**Sus scrofa AQP7, Aquaporin 7**

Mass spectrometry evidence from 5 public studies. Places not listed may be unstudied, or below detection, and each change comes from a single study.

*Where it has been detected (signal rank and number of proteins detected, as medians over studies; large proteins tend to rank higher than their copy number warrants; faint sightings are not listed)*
- sperm [rank 180 of 1700 (1 study)]
- sperm [rank 230 of 1500 (2 studies, 83 to 370)]

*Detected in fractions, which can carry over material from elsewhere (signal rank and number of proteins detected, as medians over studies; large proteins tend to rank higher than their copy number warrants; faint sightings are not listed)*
- seminal plasma, extracellular vesicles [rank 470 of 1800 (1 study)]

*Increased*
- backfat of Ningxiang barrow pigs | 360 days vs 60 days of age | 1.5x (n=3)